Title: BP0977 – Protein tas in Bordetella pertussis

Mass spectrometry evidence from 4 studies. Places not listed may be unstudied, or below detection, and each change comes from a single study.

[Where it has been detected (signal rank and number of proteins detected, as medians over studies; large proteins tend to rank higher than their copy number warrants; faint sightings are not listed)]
cultured cells: #540 of 1500 (3 studies, 320 to 950)

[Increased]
hfq deletion vs wild type, both in iron-depleted medium, in Bordetella pertussis Tohama I cultured in Steiner-Scholte medium: 2× (n=4)
iron-depleted vs iron-replete medium, hfq mutant, in Bordetella pertussis Tohama I cultured in Steiner-Scholte medium: 2.1× (n=4)